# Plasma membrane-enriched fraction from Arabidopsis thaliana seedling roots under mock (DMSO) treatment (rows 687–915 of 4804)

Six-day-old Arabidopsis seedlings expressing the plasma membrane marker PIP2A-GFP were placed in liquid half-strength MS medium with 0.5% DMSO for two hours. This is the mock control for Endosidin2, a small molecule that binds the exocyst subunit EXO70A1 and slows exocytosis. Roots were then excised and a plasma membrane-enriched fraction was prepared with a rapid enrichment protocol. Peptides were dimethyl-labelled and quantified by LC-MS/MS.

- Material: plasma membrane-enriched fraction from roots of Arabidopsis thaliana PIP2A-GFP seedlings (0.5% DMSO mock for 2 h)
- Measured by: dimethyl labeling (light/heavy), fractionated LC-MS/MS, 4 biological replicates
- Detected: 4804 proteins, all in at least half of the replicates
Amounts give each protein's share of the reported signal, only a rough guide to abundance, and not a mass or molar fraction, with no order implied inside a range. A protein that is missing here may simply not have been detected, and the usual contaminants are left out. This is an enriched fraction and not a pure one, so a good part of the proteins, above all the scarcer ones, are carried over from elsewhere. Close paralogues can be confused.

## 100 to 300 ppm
ABC transporter B family member 25, mitochondrial (ABCB25): known location: mitochondrion; ABC transporter C family member 3 (ABCC3): known location: membrane; ABC transporter D family member 1 (ABCD1): known location: peroxisome and glyoxysome membrane; ABC transporter G family member 29 (ABCG29): known location: membrane; Arabinogalactan O-methyltransferase 2 (AGM2): known location: Golgi; ATPase 5, plasma membrane-type (AHA5): known location: membrane; ALA-interacting subunit 3 (ALIS3): known location: Golgi and prevacuolar compartment membrane; THO complex subunit 4D (ALY4): known location: nucleus and nucleoplasm; Ammonium transporter 1 member 2 (AMT1-2): known location: membrane; Aspartic proteinase A3 (APA3): known location: secreted; Aspartyl protease family protein 2 (APF2); Protein of unknown function (DUF1138) (AT1G01170); Eukaryotic aspartyl protease family protein (AT1G03230.1); Histone H1.1 (At1g06760): known location: nucleus and chromosome; Probable LRR receptor-like serine/threonine-protein kinase At1g06840 (At1g06840): known location: membrane; NADH dehydrogenase [ubiquinone] iron-sulfur protein 8-B, mitochondrial (At1g16700): known location: mitochondrion; Uncharacterized membrane protein At1g16860 (At1g16860): known location: membrane; glyoxal oxidase-related protein (AT1G19900.1); unknown protein (At1g20430); FUNCTIONS IN: molecular_function unknown (At1g20970); Probable phosphoglucomutase, cytoplasmic 1 (At1g23190): known location: cytoplasm; Probable inactive receptor kinase At1g27190 (At1g27190): known location: membrane; SKU5-similar 6 (At1g41830); UPF0603 protein At1g54780, chloroplastic (At1g54780): known location: plastid and chloroplast; Glycoprotein membrane precursor GPI-anchored (At1g54860); Probable LRR receptor-like serine/threonine-protein kinase At1g56140 (At1g56140): known location: membrane; Major facilitator superfamily protein (AT1G64650); SRP72 RNA-binding domain (At1g67680); Protein of unknown function DUF2359, transmembrane (AT1G70770.2).
Domain of unknown function (DUF543) (At1g72170); LOCATED IN: plasma membrane (At1g72500); Sugar transporter ERD6-like 6 (At1g75220): known location: membrane; Protein of unknown function (DUF1640) (AT2G16460); AAA-type ATPase family protein (At2g18330); Protein phosphatase 2C and cyclic nucleotide-binding/kinase domain-containing protein (At2g20050/At2g20040); H/ACA ribonucleoprotein complex subunit 3-like protein (At2g20490): known location: nucleus and nucleolus; Coatomer subunit alpha-2 (At2g21390): known location: cytoplasm and Golgi; Uncharacterized protein At2g27730, mitochondrial (At2g27730): known location: mitochondrion; unknown protein (AT2G34310); Ribosome biogenesis regulatory protein homolog (At2g37990): known location: nucleus; P-loop containing nucleoside triphosphate hydrolases superfamily protein (At2g38770); Alanine-tRNA ligase (At2g45060); Probable methyltransferase PMT16 (At2g45750): known location: endoplasmic reticulum; Probable receptor-like protein kinase At2g47060 (At2g47060); Probable cytochrome c oxidase subunit 5C-1 (At2g47380): known location: mitochondrion; unknown protein (At3g02420); Protein prenylyltransferase superfamily protein (AT3G04830); unknown protein (At3g07568); NADH dehydrogenase [ubiquinone] 1 alpha subcomplex subunit 1 (At3g08610): known location: mitochondrion; Probable inactive receptor kinase At3g08680 (At3g08680): known location: membrane; Probable receptor-like protein kinase At3g17420 (At3g17420): known location: cell membrane; NADH dehydrogenase [ubiquinone] 1 beta subcomplex subunit 10-B (At3g18410): known location: mitochondrion; Transmembrane emp24 domain-containing protein p24beta3 (At3g22845): known location: Golgi; O-Glycosyl hydrolases family 17 protein (At3g55430); NADH dehydrogenase [ubiquinone] iron-sulfur protein 5-B (At3g62790/At2g47690): known location: mitochondrion; Chitinase family protein (At4g01700); Probable methyltransferase PMT3 (At4g14360): known location: Golgi; unknown protein (At4g16180).
pleckstrin homology (PH) domain-containing protein (AT4G17140.2); Probable UDP-arabinose 4-epimerase 3 (At4g20460): known location: Golgi; Protein of unknown function (DUF1682) (At4g24330); FtsJ-like methyltransferase family protein (At4g25730); Glucan endo-1,3-beta-glucosidase 5 (At4g31140): known location: cell membrane; unknown protein (AT4G33740); Glycosyl hydrolase family protein (At5g04885); Pollen Ole e 1 allergen and extensin family protein (AT5G05500.1); succinate dehydrogenase 3-1 (AT5G09600.2); BEST Arabidopsis thaliana protein match is: glycine-rich protein (TAIR:AT4G32920.3) (AT5G11700); Probable methyltransferase PMT9 (At5g14430): known location: Golgi; Mitochondrial substrate carrier family protein (At5g15640); AAA-type ATPase family protein (At5g16930); tubulin alpha-5 (AT5G19780.1); Ribosomal protein L7Ae/L30e/S12e/Gadd45 family protein (AT5G20160); Glycosyl hydrolase family protein (AT5G20950); RNA-binding (RRM/RBD/RNP motifs) family protein (AT5G40490.1); Sucrase/ferredoxin-like family protein (AT5G40510.1); Cystinosin homolog (At5g40670): known location: lysosome; Glycosyl hydrolase family 17 protein (At5g42720); HAD superfamily, subfamily IIIB acid phosphatase (AT5G44020.1); RNI-like superfamily protein (AT5G45500.2); Probable disease resistance protein At5g45510 (At5g45510); unknown protein (At5g53650); Ras-related small GTP-binding family protein (AT5G59840.1); ATP synthase subunit a-2 (ATP6-2/ATP6-1): known location: mitochondrion; ATP synthase epsilon chain, chloroplastic (atpE): known location: plastid and chloroplast; BAG family molecular chaperone regulator 8, chloroplastic (BAG1): known location: plastid and chloroplast; Protein BONZAI 1 (BON1): known location: cell membrane.
Serine/threonine-protein kinase BSK2 (BSK2): known location: cell membrane; Callose synthase 1 (CALS1): known location: cell membrane; Callose synthase 3 (CALS3): known location: cell membrane; Protein CANDIDATE G-PROTEIN COUPLED RECEPTOR 7 (CAND7): known location: membrane; Catalase-2 (CAT2): known location: cytoplasm and cytosol; Serine/threonine-protein kinase 52 (CBC2): known location: cytoplasm and cytosol; Calcineurin B-like protein 3 (CBL3): known location: vacuole; CBS domain-containing protein CBSCBSPB3 (CBSCBSPB3): known location: membrane; Cell division cycle 5-like protein (CDC5): known location: nucleus; Chitin elicitor receptor kinase 1 (CERK1): known location: cell membrane; Cellulose synthase A catalytic subunit 6 [UDP-forming] (CESA6): known location: cell membrane; Probable pectin methylesterase CGR3 (CGR3): known location: Golgi; Chloride channel protein CLC-c (CLC-C): known location: membrane; Clathrin light chain 2 (CLC2): known location: cell membrane and cytoplasmic vesicle membrane; Calcium-dependent protein kinase 29 (CPK29): known location: membrane; Calcium-dependent protein kinase 3 (CPK3): known location: cytoplasm and nucleus; Calcium-dependent protein kinase 6 (CPK6): known location: cell membrane and nucleus; Protein CELLULOSE SYNTHASE INTERACTIVE 1 (CSI1): known location: cell membrane and Golgi; Cellulose synthase-like protein E1 (CSLE1): known location: Golgi; Cold shock protein 2 (CSP2): known location: cytoplasm and nucleus; Cytochrome b5 isoform B (CYTB5-B): known location: endoplasmic reticulum; Dynamin-related protein 3A (DRP3A): known location: mitochondrion and peroxisome; Calcium-transporting ATPase 1, endoplasmic reticulum-type (ECA1): known location: endoplasmic reticulum; Early nodulin-like protein 17 (ENODL17): known location: cell membrane; Ubiquitin-like-specific protease ESD4 (ESD4): known location: nucleus; Protein EXORDIUM-like 4 (EXL4): known location: secreted and extracellular space; Peptidyl-prolyl cis-trans isomerase FKBP53 (FKBP53): known location: nucleus; ATP-dependent zinc metalloprotease FTSH 3, mitochondrial (FTSH3): known location: mitochondrion; Glutamate decarboxylase 1 (GAD1/GAD4).
UDP-glucuronate 4-epimerase 6 (GAE6): known location: Golgi; L-galactono-1,4-lactone dehydrogenase, mitochondrial (GLDH): known location: mitochondrion; Alpha-1,3-mannosyl-glycoprotein 2-beta-N-acetylglucosaminyltransferase (GNTI): known location: Golgi; 14-3-3-like protein GF14 omega (GRF2): known location: nucleus and cytoplasm; 14-3-3-like protein GF14 mu (GRF9): known location: nucleus and cytoplasm; Glutathione S-transferase F2 (GSTF2): known location: cytoplasm and cytosol; Glutathione S-transferase F9 (GSTF9): known location: cytoplasm and cytosol; Hydroxyproline O-arabinosyltransferase 3 (HPAT3): known location: Golgi; Heat shock 70 kDa protein 3 (HSP70-3): known location: cytoplasm and nucleus; Endoplasmin homolog (HSP90-7): known location: endoplasmic reticulum; Jacalin-related lectin 22 (JAL22); K(+) efflux antiporter 2, chloroplastic (KEA2): known location: plastid and chloroplast; Long chain acyl-CoA synthetase 4 (LACS4); Auxin transporter-like protein 3 (LAX3): known location: cell membrane; Chlorophyll a-b binding protein 6, chloroplastic (LHCA1): known location: plastid and chloroplast; Photosystem I chlorophyll a/b-binding protein 2, chloroplastic (LHCA2): known location: plastid and chloroplast; Chlorophyll a-b binding protein 1, chloroplastic (LHCB1.3): known location: plastid and chloroplast; Linoleate 9S-lipoxygenase 1 (LOX1): known location: cytoplasm; Dihydrolipoyllysine-residue acetyltransferase component 1 of pyruvate dehydrogenase complex, mitochondrial (LTA3): known location: mitochondrion; Non-specific lipid transfer protein GPI-anchored 14 (LTPG14/LTPG13): known location: cell membrane; Non-specific lipid transfer protein GPI-anchored 22 (LTPG22): known location: cell membrane; LysM domain-containing GPI-anchored protein 2 (LYM2): known location: cell membrane; MAR-binding filament-like protein 1 (MFP1): known location: plastid and chloroplast; Mitochondrial Rho GTPase 2 (MIRO2): known location: mitochondrion; Mannosyl-oligosaccharide 1,2-alpha-mannosidase MNS2 (MNS2): known location: Golgi; Mitochondrial pyruvate carrier 1 (MPC1): known location: mitochondrion; Acyl carrier protein 1, mitochondrial (MTACP1): known location: mitochondrion; Calmodulin calcium-dependent NAD kinase (NADKC): known location: mitochondrion; NADP-dependent malic enzyme 2 (NADP-ME2): known location: cytoplasm.
TSA1-like protein (NAI2): known location: endoplasmic reticulum; Nucleobase-ascorbate transporter 6 (NAT6): known location: membrane; External alternative NAD(P)H-ubiquinone oxidoreductase B2, mitochondrial (NDB2): known location: mitochondrion and peroxisome; Sodium/hydrogen exchanger 1 (NHX1/NHX2): known location: vacuole and endoplasmic reticulum; Non-specific phospholipase C4 (NPC4): known location: cell membrane; Protein NRT1/ PTR FAMILY 2.10 (NPF2.10): known location: cell membrane; Nuclear pore complex protein NUP93A (NUP93A): known location: nucleus and nuclear pore complex; Nuclear pore complex protein NUP98A (NUP98A): known location: nucleus and nuclear pore complex; Cysteine synthase 1 (OASA1): known location: cytoplasm; Organic cation/carnitine transporter 5 (OCT5): known location: vacuole; Outer envelope pore protein 37, chloroplastic (OEP37): known location: plastid and chloroplast; Oligopeptide transporter 3 (OPT3): known location: membrane; Hyperosmolality-gated Ca2+ permeable channel 1.2 (OSCA1.2): known location: membrane; Dolichyl-diphosphooligosaccharide--protein glycosyltransferase subunit 1A (OST1A): known location: endoplasmic reticulum; Probable dolichyl-diphosphooligosaccharide--protein glycosyltransferase subunit 3B (OST3B): known location: endoplasmic reticulum; Polyadenylate-binding protein 8 (PAB8): known location: cytoplasm and nucleus; Pectin acetylesterase 7 (PAE7): known location: secreted and cell wall; Patellin-4 (PATL4): known location: membrane and cytoplasm; Pyruvate dehydrogenase E1 component subunit alpha-3, chloroplastic (PDH-E1 ALPHA): known location: plastid and chloroplast; Protein disulfide isomerase-like 1-1 (PDIL1-1): known location: endoplasmic reticulum and vacuole; Peroxidase 24 (PER24): known location: secreted; 2,3-bisphosphoglycerate-independent phosphoglycerate mutase 1 (PGM1): known location: cytoplasm; Auxin efflux carrier component 3 (PIN3): known location: cell membrane; Probable aquaporin PIP2-6 (PIP2-6): known location: cell membrane; Plant intracellular Ras-group-related LRR protein 5 (PIRL5); Phospholipase D alpha 1 (PLDALPHA1): known location: cytoplasm and cell membrane; Peroxisomal and mitochondrial division factor 1 (PMD1): known location: peroxisome and mitochondrion; Probable pectinesterase/pectinesterase inhibitor 17 (PME17): known location: secreted and cell wall; Peroxisomal membrane protein PMP22 (PMP22): known location: peroxisome.
Potassium transporter 3 (POT3): known location: cell membrane; Pyrroline-5-carboxylate reductase (PROC1): known location: cytoplasm; Pre-mRNA-processing factor 19 homolog 1 (PRP19A): known location: nucleus; Photosystem I reaction center subunit IV B, chloroplastic (PSAE2): known location: plastid and chloroplast; Photosystem I reaction center subunit XI, chloroplastic (PSAL): known location: plastid and chloroplast; Vesicle-associated protein 1-1 (PVA11): known location: endoplasmic reticulum and protein storage vacuole membrane; Ras-related protein RABB1b (RABB1B): known location: cell membrane; Ras-related protein RABG3e (RABG3E): known location: cell membrane; GTP-binding nuclear protein Ran-1 (RAN1/RAN3/RAN2): known location: nucleus; Glycine-rich RNA-binding protein 7 (RBG7): known location: cytoplasm and nucleus; Glycine-rich RNA-binding protein 8 (RBG8): known location: cytoplasm and nucleus; Rhomboid-like protein 19 (RBL19): known location: membrane; Cysteine proteinase RD21A (RD21A): known location: vacuole and Golgi; Probable cysteine protease RD21B (RD21B); DEAD-box ATP-dependent RNA helicase 3, chloroplastic (RH3): known location: plastid and chloroplast; DEAD-box ATP-dependent RNA helicase 52 (RH52); Large ribosomal subunit protein uL13y (RPL13AB); Large ribosomal subunit protein eL19y (RPL19C); Large ribosomal subunit protein eL22y (RPL22C); Large ribosomal subunit protein eL34y (RPL34B/RPL34A); Large ribosomal subunit protein eL38z/eL38y (RPL38A); Large ribosomal subunit protein uL30z (RPL7A); Large ribosomal subunit protein uL30x (RPL7C); Large ribosomal subunit protein uL6x (RPL9D); Large ribosomal subunit protein P2z (RPP2A); Small ribosomal subunit protein eS28z/eS28y (RPS28A); Small ribosomal subunit protein eS7z (RPS7A); Phosphoinositide phosphatase SAC7 (SAC7): known location: endoplasmic reticulum and cytoplasmic vesicle membrane; S-adenosylmethionine synthase 2 (SAM2): known location: cytoplasm.
Subtilisin-like protease SBT1.6 (SBT1.6); Protein transport protein SEC13 homolog B (SEC13B): known location: Golgi and endoplasmic reticulum; SEC1 family transport protein SLY1 (SLY1); Protein STRUBBELIG-RECEPTOR FAMILY 8 (SRF8): known location: membrane; Protein STRICTOSIDINE SYNTHASE-LIKE 8 (SSL8): known location: vacuole; SEC12-like protein 2 (STL2P): known location: endoplasmic reticulum and Golgi; Protein SLOW WALKER 2 (SWA2): known location: nucleus and nucleolus; Syntaxin-21 (SYP21): known location: prevacuolar compartment membrane; Syntaxin-51 (SYP51): known location: Golgi and prevacuolar compartment membrane; Synaptotagmin-1 (SYT1): known location: cell membrane and endosome membrane; Translationally-controlled tumor protein 1 (TCTP1): known location: cytoplasm and cytosol; Tetraspanin-3 (TET3): known location: cell membrane; Myrosinase 5 (TGG5); Mitochondrial import inner membrane translocase subunit TIM23-2 (TIM23-2): known location: mitochondrion; Mitochondrial import receptor subunit TOM20-3 (TOM20-3): known location: mitochondrion; Ribonuclease TUDOR 2 (TSN2): known location: cytoplasm and perinuclear region; Tubulin beta-7 chain (TUBB7): known location: cytoplasm and cytoskeleton; S-adenosyl-L-methionine-dependent tRNA 4-demethylwyosine synthase (TYW1); Cytochrome b-c1 complex subunit 10, mitochondrial (UCRY): known location: mitochondrion; UDP-glucose 6-dehydrogenase 2 (UGD2); UDP-glucuronic acid decarboxylase 3 (UXS3): known location: cytoplasm; V-type proton ATPase subunit a1 (VHA-a1): known location: vacuole and Golgi; V-type proton ATPase subunit E3 (VHA-E3): known location: vacuole; V-type proton ATPase subunit G2 (VHA-G2): known location: vacuole; Ribosome biogenesis protein WDR12 homolog (WDR12): known location: nucleus and nucleolus; Alpha-xylosidase 1 (XYL1): known location: secreted and cell wall.